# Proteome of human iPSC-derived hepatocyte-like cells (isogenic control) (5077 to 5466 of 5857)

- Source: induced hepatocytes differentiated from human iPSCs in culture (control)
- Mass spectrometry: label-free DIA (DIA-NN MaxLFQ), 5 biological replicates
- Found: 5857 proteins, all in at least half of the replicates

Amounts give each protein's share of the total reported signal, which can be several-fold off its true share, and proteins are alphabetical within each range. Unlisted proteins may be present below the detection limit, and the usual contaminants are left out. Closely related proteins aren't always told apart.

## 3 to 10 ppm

| symbol | description |
| --- | --- |
| ABCC6 | ATP-binding cassette sub-family C member 6 |
| ACADL | Long-chain specific acyl-CoA dehydrogenase, mitochondrial |
| ACBD4 | Acyl-CoA-binding domain-containing protein 4 |
| ADAMTSL4 | ADAMTS-like protein 4 |
| AGAP3 | Arf-GAP with GTPase, ANK repeat and PH domain-containing protein 3 |
| AKT1 | RAC-alpha serine/threonine-protein kinase |
| ANKMY2 | Ankyrin repeat and MYND domain-containing protein 2 |
| ANKRD20A2P/ANKRD20A1/ANKRD20A3P | Putative ankyrin repeat domain-containing protein 20A2 |
| ANKRD27 | Ankyrin repeat domain-containing protein 27 |
| AP1S3 | AP-1 complex subunit sigma-3 |
| AP3S2 | AP-3 complex subunit sigma-2 |
| AP4M1 | AP-4 complex subunit mu-1 |
| APC | Adenomatous polyposis coli protein |
| ARHGAP12 | Rho GTPase-activating protein 12 |
| ARHGEF11 | Rho guanine nucleotide exchange factor 11 |
| ARHGEF26 | Rho guanine nucleotide exchange factor 26 |
| ARHGEF5 | Rho guanine nucleotide exchange factor 5 |
| ARID2 | AT-rich interactive domain-containing protein 2 |
| ARIH2 | E3 ubiquitin-protein ligase ARIH2 |
| ARSD | Arylsulfatase D |
| ASCC1 | Activating signal cointegrator 1 complex subunit 1 |
| ASPSCR1 | Tether containing UBX domain for GLUT4 |
| BABAM1 | BRISC and BRCA1-A complex member 1 |
| BBC3 | Bcl-2-binding component 3, isoforms 1/2 |
| BCAR1 | Breast cancer anti-estrogen resistance protein 1 |
| BLOC1S2 | Biogenesis of lysosome-related organelles complex 1 subunit 2 |
| BLOC1S3 | Biogenesis of lysosome-related organelles complex 1 subunit 3 |
| BLOC1S4 | Biogenesis of lysosome-related organelles complex 1 subunit 4 |
| BLTP1 | Bridge-like lipid transfer protein family member 1 |
| BOLA1 | BolA-like protein 1 |
| BORCS8 | BLOC-1-related complex subunit 8 |
| BRI3 | Membrane protein BRI3 |
| C11orf68 | UPF0696 protein C11orf68 |
| C18orf21 | UPF0711 protein C18orf21 |
| C19orf47 | Uncharacterized protein C19orf47 |
| C2CD5 | C2 domain-containing protein 5 |
| C6orf47 | Uncharacterized protein C6orf47 |
| CA14 | Carbonic anhydrase 14 |
| CAAP1 | Caspase activity and apoptosis inhibitor 1 |
| CASKIN2 | Caskin-2 |
| CBL | E3 ubiquitin-protein ligase CBL |
| CCDC120 | Coiled-coil domain-containing protein 120 |
| CCDC28A | Coiled-coil domain-containing protein 28A |
| CCDC43 | Coiled-coil domain-containing protein 43 |
| CCDC85C | Coiled-coil domain-containing protein 85C |
| CDC42BPA | Serine/threonine-protein kinase MRCK alpha |
| CECR2 | Chromatin remodeling regulator CECR2 |
| CELSR2 | Cadherin EGF LAG seven-pass G-type receptor 2 |
| CEP44 | Centrosomal protein of 44 kDa |
| CIBAR1 | CBY1-interacting BAR domain-containing protein 1 |
| CIZ1 | Cip1-interacting zinc finger protein |
| CLK2 | Dual specificity protein kinase CLK2 |
| CNK3/IPCEF1/CNKSR3 | CNK3/IPCEF1 fusion protein |
| CNOT11 | CCR4-NOT transcription complex subunit 11 |
| CNOT4 | CCR4-NOT transcription complex subunit 4 |
| CNST | Consortin |
| COIL | Coilin |
| COMMD9 | COMM domain-containing protein 9 |
| COP1 | E3 ubiquitin-protein ligase COP1 |
| CPNE8 | Copine-8 |
| CRYBG2 | Beta/gamma crystallin domain-containing protein 2 |
| CTDSPL2 | CTD small phosphatase-like protein 2 |
| CTNND2 | Catenin delta-2 |
| CYTH2 | Cytohesin-2 |
| DCAF10 | DDB1- and CUL4-associated factor 10 |
| DCAF11 | DDB1- and CUL4-associated factor 11 |
| DCUN1D5 | DCN1-like protein 5 |
| DDX28 | Probable ATP-dependent RNA helicase DDX28 |
| DDX55 | ATP-dependent RNA helicase DDX55 |
| DENND1A | DENN domain-containing protein 1A |
| DENND2B | DENN domain-containing protein 2B |
| DENND5B | DENN domain-containing protein 5B |
| DENND6A | Protein DENND6A |
| DHX8 | ATP-dependent RNA helicase DHX8 |
| DLG5 | Disks large homolog 5 |
| DNAAF5 | Dynein axonemal assembly factor 5 |
| DNAJC17 | DnaJ homolog subfamily C member 17 |
| DNAJC25 | DnaJ homolog subfamily C member 25 |
| DNAJC9 | DnaJ homolog subfamily C member 9 |
| DPAGT1 | UDP-N-acetylglucosamine--dolichyl-phosphate N-acetylglucosaminephosphotransferase |
| DSN1 | Kinetochore-associated protein DSN1 homolog |
| DTD1 | D-aminoacyl-tRNA deacylase 1 |
| DTX2 | Probable E3 ubiquitin-protein ligase DTX2 |
| DUOX1 | Dual oxidase 1 |
| DUSP12 | Dual specificity protein phosphatase 12 |
| DVL2 | Segment polarity protein dishevelled homolog DVL-2 |
| DYM | Dymeclin |
| EFL1 | Elongation factor-like GTPase 1 |
| EFNB2 | Ephrin-B2 |
| EIF2D | Eukaryotic translation initiation factor 2D |
| EPB41L4A | Band 4.1-like protein 4A |
| EVI5 | Ecotropic viral integration site 5 protein homolog |
| FADS3 | Fatty acid desaturase 3 |
| FAM120B | Constitutive coactivator of peroxisome proliferator-activated receptor gamma |
| FAM210A | Protein FAM210A |
| FAM83H | Protein FAM83H |
| FARS2 | Phenylalanine--tRNA ligase, mitochondrial |
| FASTK | Fas-activated serine/threonine kinase |
| FCSK | L-fucose kinase |
| FGFR1 | Fibroblast growth factor receptor 1 |
| FGFR1OP2 | FGFR1 oncogene partner 2 |
| FKBP14 | Peptidyl-prolyl cis-trans isomerase FKBP14 |
| FLCN | Folliculin |
| FNBP1 | Formin-binding protein 1 |
| FNTA | Protein farnesyltransferase/geranylgeranyltransferase type-1 subunit alpha |
| FOCAD | Focadhesin |
| FPGS | Folylpolyglutamate synthase, mitochondrial |
| FZD6 | Frizzled-6 |
| FZD7 | Frizzled-7 |
| GAB1 | GRB2-associated-binding protein 1 |
| GALNT10 | Polypeptide N-acetylgalactosaminyltransferase 10 |
| GATA4 | Transcription factor GATA-4 |
| GET1 | Guided entry of tail-anchored proteins factor 1 |
| GET4 | Golgi to ER traffic protein 4 homolog |
| GGA3 | ADP-ribosylation factor-binding protein GGA3 |
| GLIPR1 | Glioma pathogenesis-related protein 1 |
| GLMN | Glomulin |
| GNAI1 | Guanine nucleotide-binding protein G(i) subunit alpha-1 |
| GNE | Bifunctional UDP-N-acetylglucosamine 2-epimerase/N-acetylmannosamine kinase |
| GPATCH8 | G patch domain-containing protein 8 |
| GRB10 | Growth factor receptor-bound protein 10 |
| GSDME | Gasdermin-E |
| GTF2E2 | Transcription initiation factor IIE subunit beta |
| HAAO | 3-hydroxyanthranilate 3,4-dioxygenase |
| HABP4 | Intracellular hyaluronan-binding protein 4 |
| HAUS8 | HAUS augmin-like complex subunit 8 |
| HEATR1 | HEAT repeat-containing protein 1 |
| HECTD4 | Probable E3 ubiquitin-protein ligase HECTD4 |
| HGSNAT | Heparan-alpha-glucosaminide N-acetyltransferase |
| HLCS | Biotin--protein ligase |
| HMBS | Porphobilinogen deaminase |
| IAH1 | Isoamyl acetate-hydrolyzing esterase 1 homolog |
| IHH | Indian hedgehog protein |
| IL6R | Interleukin-6 receptor subunit alpha |
| ILRUN | Protein ILRUN |
| ING1 | Inhibitor of growth protein 1 |
| IPO9 | Importin-9 |
| ITPR1 | Inositol 1,4,5-trisphosphate-gated calcium channel ITPR1 |
| ITPRID2 | Protein ITPRID2 |
| JPH2 | Junctophilin-2 |
| KCTD2 | BTB/POZ domain-containing protein KCTD2 |
| KCTD21 | BTB/POZ domain-containing protein KCTD21 |
| KDM3A | Lysine-specific demethylase 3A |
| KDM6A | Lysine-specific demethylase 6A |
| KIF1B | Kinesin-like protein KIF1B |
| KIF26B | Kinesin-like protein KIF26B |
| KIF3B | Kinesin-like protein KIF3B |
| KLHL13 | Kelch-like protein 13 |
| L1CAM | Neural cell adhesion molecule L1 |
| LAMC2 | Laminin subunit gamma-2 |
| LIAS | Lipoyl synthase, mitochondrial |
| LIG1 | DNA ligase 1 |
| LZTS3 | Leucine zipper putative tumor suppressor 3 |
| MAGED4 | Melanoma-associated antigen D4 |
| MAP3K20 | Mitogen-activated protein kinase kinase kinase 20 |
| MAP3K7 | Mitogen-activated protein kinase kinase kinase 7 |
| MAP7D3 | MAP7 domain-containing protein 3 |
| MAPKAPK2 | MAP kinase-activated protein kinase 2 |
| MARCHF6 | E3 ubiquitin-protein ligase MARCHF6 |
| MARS2 | Methionine--tRNA ligase, mitochondrial |
| MBLAC2 | Acyl-coenzyme A thioesterase MBLAC2 |
| MCF2L | Guanine nucleotide exchange factor DBS |
| MCL1 | Induced myeloid leukemia cell differentiation protein Mcl-1 |
| MDFI | MyoD family inhibitor |
| MED13 | Mediator of RNA polymerase II transcription subunit 13 |
| MED16 | Mediator of RNA polymerase II transcription subunit 16 |
| MEGF8 | Multiple epidermal growth factor-like domains protein 8 |
| MEGF9 | Multiple epidermal growth factor-like domains protein 9 |
| MFSD5 | Molybdate-anion transporter |
| MFSD6 | Major facilitator superfamily domain-containing protein 6 |
| MIDEAS | Mitotic deacetylase-associated SANT domain protein |
| MKLN1 | Muskelin |
| MLH1 | DNA mismatch repair protein Mlh1 |
| MNAT1 | CDK-activating kinase assembly factor MAT1 |
| MORC3 | MORC family CW-type zinc finger protein 3 |
| MPDU1 | Mannose-P-dolichol utilization defect 1 protein |
| MPHOSPH10 | U3 small nucleolar ribonucleoprotein protein MPP10 |
| MRTFA | Myocardin-related transcription factor A |
| MT-ND5 | NADH-ubiquinone oxidoreductase chain 5 |
| MTRF1L | Peptide chain release factor 1-like, mitochondrial |
| MUSTN1 | Musculoskeletal embryonic nuclear protein 1 |
| MYO5A | Unconventional myosin-Va |
| MYO9B | Unconventional myosin-IXb |
| NAA25 | N-alpha-acetyltransferase 25, NatB auxiliary subunit |
| NAT1 | Arylamine N-acetyltransferase 1 |
| NBEAL2 | Neurobeachin-like protein 2 |
| NCAPH | Condensin complex subunit 2 |
| NDE1 | Nuclear distribution protein nudE homolog 1 |
| NEDD1 | Protein NEDD1 |
| NEK7 | Serine/threonine-protein kinase Nek7 |
| NELFCD | Negative elongation factor C/D |
| NF1 | Neurofibromin |
| NFKB1 | Nuclear factor NF-kappa-B p105 subunit |
| NFXL1 | NF-X1-type zinc finger protein NFXL1 |
| NGDN | Neuroguidin |
| NIFK | MKI67 FHA domain-interacting nucleolar phosphoprotein |
| NMNAT1 | Nicotinamide/nicotinic acid mononucleotide adenylyltransferase 1 |
| NMT2 | Glycylpeptide N-tetradecanoyltransferase 2 |
| NOP16 | Nucleolar protein 16 |
| NOTCH3 | Neurogenic locus notch homolog protein 3 |
| NRF1 | Nuclear respiratory factor 1 |
| NRP2 | Neuropilin-2 |
| NSL1 | Kinetochore-associated protein NSL1 homolog |
| NSMAF | Protein FAN |
| NSRP1 | Nuclear speckle splicing regulatory protein 1 |
| NUB1 | NEDD8 ultimate buster 1 |
| NUCKS1 | Nuclear ubiquitous casein and cyclin-dependent kinase substrate 1 |
| NUDT14 | Uridine diphosphate glucose pyrophosphatase NUDT14 |
| NUS1 | Dehydrodolichyl diphosphate synthase complex subunit NUS1 |
| NVL | Nuclear valosin-containing protein-like |
| OLFML3 | Olfactomedin-like protein 3 |
| OPTN | Optineurin |
| OXTR | Oxytocin receptor |
| PAK1IP1 | p21-activated protein kinase-interacting protein 1 |
| PAQR3 | Progestin and adipoQ receptor family member 3 |
| PARG | Poly(ADP-ribose) glycohydrolase |
| PATZ1 | POZ-, AT hook-, and zinc finger-containing protein 1 |
| PCBD2 | Pterin-4-alpha-carbinolamine dehydratase 2 |
| PCSK1N | ProSAAS |
| PDCD2L | Programmed cell death protein 2-like |
| PDGFRA | Platelet-derived growth factor receptor alpha |
| PDXP | Chronophin |
| PDZD8 | PDZ domain-containing protein 8 |
| PEX12 | Peroxisome assembly protein 12 |
| PEX5 | Peroxisomal targeting signal 1 receptor |
| PHYHD1 | Phytanoyl-CoA dioxygenase domain-containing protein 1 |
| PIGU | GPI-anchor transamidase component PIGU |
| PIK3R2 | Phosphatidylinositol 3-kinase regulatory subunit beta |
| PIP4K2B | Phosphatidylinositol 5-phosphate 4-kinase type-2 beta |
| PIPOX | Peroxisomal sarcosine oxidase |
| PJA2 | E3 ubiquitin-protein ligase Praja-2 |
| PLEKHA7 | Pleckstrin homology domain-containing family A member 7 |
| PLEKHG2 | Pleckstrin homology domain-containing family G member 2 |
| PNPLA4 | Patatin-like phospholipase domain-containing protein 4 |
| POLR1F | DNA-directed RNA polymerase I subunit RPA43 |
| POLR3B | DNA-directed RNA polymerase III subunit RPC2 |
| POP5 | Ribonuclease P/MRP protein subunit POP5 |
| POU2F1 | POU domain, class 2, transcription factor 1 |
| PPP1R13B | Apoptosis-stimulating of p53 protein 1 |
| PPP1R14A | Protein phosphatase 1 regulatory subunit 14A |
| PPP2R5C | Serine/threonine-protein phosphatase 2A 56 kDa regulatory subunit gamma isoform |
| PSTPIP2 | Proline-serine-threonine phosphatase-interacting protein 2 |
| PTPN6 | Tyrosine-protein phosphatase non-receptor type 6 |
| PUSL1 | tRNA pseudouridine synthase-like 1 |
| RAB38 | Ras-related protein Rab-38 |
| RABEP1 | Rab GTPase-binding effector protein 1 |
| RABGAP1L | Rab GTPase-activating protein 1-like |
| RAF1 | RAF proto-oncogene serine/threonine-protein kinase |
| RASA2 | Ras GTPase-activating protein 2 |
| RASAL2 | Ras GTPase-activating protein nGAP |
| RBIS | Ribosomal biogenesis factor |
| RBM45 | RNA-binding protein 45 |
| RBM5 | RNA-binding protein 5 |
| RCL1 | RNA 3'-terminal phosphate cyclase-like protein |
| REPIN1 | DNA-binding protein REPIN1 |
| RHBDD1 | Rhomboid-related protein 4 |
| RHOF | Rho-related GTP-binding protein RhoF |
| RILPL1 | RILP-like protein 1 |
| RMC1 | Regulator of MON1-CCZ1 complex |
| RNF113A | E3 ubiquitin-protein ligase RNF113A |
| RNF149 | E3 ubiquitin-protein ligase RNF149 |
| RNF31 | E3 ubiquitin-protein ligase RNF31 |
| RNGTT | mRNA-capping enzyme |
| RPAIN | RPA-interacting protein |
| RRS1 | Ribosome biogenesis regulatory protein homolog |
| RUFY2 | RUN and FYVE domain-containing protein 2 |
| RYBP | RING1 and YY1-binding protein |
| SARM1 | NAD(+) hydrolase SARM1 |
| SBF2 | Myotubularin-related protein 13 |
| SDHD | Succinate dehydrogenase [ubiquinone] cytochrome b small subunit, mitochondrial |
| SDSL | Serine dehydratase-like |
| SENP2 | Sentrin-specific protease 2 |
| SERAC1 | Protein SERAC1 |
| SETD1A | Histone-lysine N-methyltransferase SETD1A |
| SETD2 | Histone-lysine N-methyltransferase SETD2 |
| SFT2D2 | Vesicle transport protein SFT2B |
| SGTB | Small glutamine-rich tetratricopeptide repeat-containing protein beta |
| SH3D19 | SH3 domain-containing protein 19 |
| SHFL | Shiftless antiviral inhibitor of ribosomal frameshifting protein |
| SHKBP1 | SH3KBP1-binding protein 1 |
| SIKE1 | Suppressor of IKBKE 1 |
| SIN3B | Paired amphipathic helix protein Sin3b |
| SIPA1 | Signal-induced proliferation-associated protein 1 |
| SLC12A2 | Solute carrier family 12 member 2 |
| SLC25A44 | Solute carrier family 25 member 44 |
| SLC2A13 | Proton myo-inositol cotransporter |
| SLC2A8 | Solute carrier family 2, facilitated glucose transporter member 8 |
| SLC33A1 | Acetyl-coenzyme A transporter 1 |
| SLC38A7 | Sodium-coupled neutral amino acid transporter 7 |
| SLC41A3 | Solute carrier family 41 member 3 |
| SLCO4C1 | Solute carrier organic anion transporter family member 4C1 |
| SLIT3 | Slit homolog 3 protein |
| SMARCA1 | SWI/SNF-related matrix-associated actin-dependent regulator of chromatin subfamily A member 1 |
| SMG1 | Serine/threonine-protein kinase SMG1 |
| SMG5 | Nonsense-mediated mRNA decay factor SMG5 |
| SMG8 | Nonsense-mediated mRNA decay factor SMG8 |
| SNF8 | Vacuolar-sorting protein SNF8 |
| SNRNP48 | U11/U12 small nuclear ribonucleoprotein 48 kDa protein |
| SNX18 | Sorting nexin-18 |
| SP1 | Transcription factor Sp1 |
| SPON1 | Spondin-1 |
| SSBP3 | Single-stranded DNA-binding protein 3 |
| STARD3 | StAR-related lipid transfer protein 3 |
| STON2 | Stonin-2 |
| SUCO | SUN domain-containing ossification factor |
| SUGCT | Succinyl-CoA:glutarate CoA-transferase |
| SUGP1 | SURP and G-patch domain-containing protein 1 |
| SUN1 | SUN domain-containing protein 1 |
| SUPT16H | FACT complex subunit SPT16 |
| SUZ12 | Polycomb protein SUZ12 |
| SYNJ2 | Synaptojanin-2 |
| SYTL2 | Synaptotagmin-like protein 2 |
| TAF1 | Transcription initiation factor TFIID subunit 1 |
| TAF10 | Transcription initiation factor TFIID subunit 10 |
| TAF6 | Transcription initiation factor TFIID subunit 6 |
| TAF7 | Transcription initiation factor TFIID subunit 7 |
| TANC1 | Protein TANC1 |
| TASOR | Protein TASOR |
| TBC1D1 | TBC1 domain family member 1 |
| TBC1D10B | TBC1 domain family member 10B |
| TBCD | Tubulin-specific chaperone D |
| TBK1 | Serine/threonine-protein kinase TBK1 |
| TCF20 | Transcription factor 20 |
| TEFM | Transcription elongation factor, mitochondrial |
| TERF2IP | Telomeric repeat-binding factor 2-interacting protein 1 |
| TLK2 | Serine/threonine-protein kinase tousled-like 2 |
| TMEM131L | Transmembrane protein 131-like |
| TMEM132A | Transmembrane protein 132A |
| TMEM134 | Transmembrane protein 134 |
| TMPRSS2 | Transmembrane protease serine 2 |
| TNRC6B | Trinucleotide repeat-containing gene 6B protein |
| TOP3B | DNA topoisomerase 3-beta-1 |
| TP53I3 | Quinone oxidoreductase PIG3 |
| TPRKB | EKC/KEOPS complex subunit TPRKB |
| TRAPPC12 | Trafficking protein particle complex subunit 12 |
| TRIM32 | E3 ubiquitin-protein ligase TRIM32 |
| TRMT5 | tRNA (guanine(37)-N(1))-methyltransferase |
| TRUB1 | Pseudouridylate synthase TRUB1 |
| TSPYL5 | Testis-specific Y-encoded-like protein 5 |
| TTF2 | Transcription termination factor 2 |
| TUBGCP6 | Gamma-tubulin complex component 6 |
| TUT1 | Speckle targeted PIP5K1A-regulated poly(A) polymerase |
| TXNDC9 | Thioredoxin domain-containing protein 9 |
| UBA52 | Ubiquitin-ribosomal protein eL40 fusion protein |
| UBE4B | Ubiquitin conjugation factor E4 B |
| UBTD2 | Ubiquitin domain-containing protein 2 |
| UNC119B | Protein unc-119 homolog B |
| UPF3B | Regulator of nonsense transcripts 3B |
| USP33 | Ubiquitin carboxyl-terminal hydrolase 33 |
| USP8 | Ubiquitin carboxyl-terminal hydrolase 8 |
| UTP15 | U3 small nucleolar RNA-associated protein 15 homolog |
| UTP18 | U3 small nucleolar RNA-associated protein 18 homolog |
| UTP25 | U3 small nucleolar RNA-associated protein 25 homolog |
| UTP4 | U3 small nucleolar RNA-associated protein 4 homolog |
| VANGL2 | Vang-like protein 2 |
| VEZF1 | Vascular endothelial zinc finger 1 |
| VLDLR | Very low-density lipoprotein receptor |
| VPS13D | Intermembrane lipid transfer protein VPS13D |
| VPS26C | Vacuolar protein sorting-associated protein 26C |
| VPS35L | VPS35 endosomal protein-sorting factor-like |
| VPS54 | Vacuolar protein sorting-associated protein 54 |
| WASF3 | Actin-binding protein WASF3 |
| WDR36 | WD repeat-containing protein 36 |
| WDR59 | GATOR2 complex protein WDR59 |
| WNT5B | Protein Wnt-5b |
| WWC2 | Protein WWC2 |
| WWC3 | Protein WWC3 |
| WWTR1 | WW domain-containing transcription regulator protein 1 |
| XRCC4 | DNA repair protein XRCC4 |
| YJU2 | Splicing factor YJU2 |
| YPEL5 | Protein yippee-like 5 |
| ZBTB21 | Zinc finger and BTB domain-containing protein 21 |
| ZCCHC17 | Zinc finger CCHC domain-containing protein 17 |
| ZFP36L1 | mRNA decay activator protein ZFP36L1 |
| ZFP37 | Zinc finger protein 37 homolog |
| ZFYVE16 | Zinc finger FYVE domain-containing protein 16 |
| ZFYVE19 | Abscission/NoCut checkpoint regulator |
| ZFYVE26 | Zinc finger FYVE domain-containing protein 26 |
| ZG16 | Zymogen granule membrane protein 16 |
| ZHX2 | Zinc fingers and homeoboxes protein 2 |
| ZNF106 | Zinc finger protein 106 |
| ZNF189 | Zinc finger protein 189 |
| ZNF219 | Zinc finger protein 219 |
| ZNF24 | Zinc finger protein 24 |
| ZNF316 | Zinc finger protein 316 |
| ZNF432 | Zinc finger protein 432 |
| ZNF451 | E3 SUMO-protein ligase ZNF451 |
| ZNF552 | Zinc finger protein 552 |
| ZNF622 | Cytoplasmic 60S subunit biogenesis factor ZNF622 |
| ZNF644 | Zinc finger protein 644 |